## Sepsecs O-phosphoseryl-tRNA(Sec) selenium transferase, Rattus norvegicus [B2GV97]

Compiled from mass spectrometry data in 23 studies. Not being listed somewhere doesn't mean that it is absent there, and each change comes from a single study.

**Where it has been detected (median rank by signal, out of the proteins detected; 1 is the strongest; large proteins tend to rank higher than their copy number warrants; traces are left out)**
  spermatids; no. 420 of 4200 (1 study)
  spermatocytes; no. 460 of 4300 (1 study)
  liver; no. 1200 of 3500 (7 studies, 590 to 1300)
  kidney; no. 1700 of 6500 (2 studies, 1500 to 1900)
  Sertoli cells; no. 1400 of 4400 (1 study)
  testis; no. 1600 of 4400 (2 studies, 1400 to 1700)
  urine; no. 1000 of 1900 (1 study)
  INS-1E cells; no. 3500 of 10000 (1 study)
  cultured neuronal cells; no. 2800 of 6300 (1 study)
  spinal cord; no. 3000 of 6700 (2 studies, 1600 to 4400)
  lung; no. 3700 of 7600 (2 studies, 2300 to 5000)
  PC12 cells; no. 2700 of 3900 (1 study)
  kidney tubules; no. 3500 of 5900 (1 study)
  frontal cortex; no. 3800 of 6700 (1 study)
  nucleus accumbens; no. 3200 of 4600 (1 study)
  NR8383 cells; no. 3800 of 6000 (1 study)
  neurointermediate lobe of pituitary; no. 4300 of 7000 (1 study)
  hippocampus; no. 5300 of 8500 (2 studies, 5100 to 5600)

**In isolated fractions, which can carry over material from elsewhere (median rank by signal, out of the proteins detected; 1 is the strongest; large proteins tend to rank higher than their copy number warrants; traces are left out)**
  INS-1E cells, cytoplasm; no. 1600 of 6800 (1 study)

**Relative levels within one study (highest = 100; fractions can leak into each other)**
  fractions of INS-1E cells: cytoplasm 100, whole 34, membranes 4, nucleus 4

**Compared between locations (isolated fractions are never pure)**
  Rattus norvegicus INS-1E cells | cytoplasm vs total lysate | 2.3x higher (n=3)
  Rattus norvegicus INS-1E cells | membrane fraction vs total lysate | 11x lower (n=3)
  Rattus norvegicus INS-1E cells | nucleus vs total lysate | 10x lower (n=3)
  Rattus norvegicus | kidney vs liver | 1.5x lower (n=3)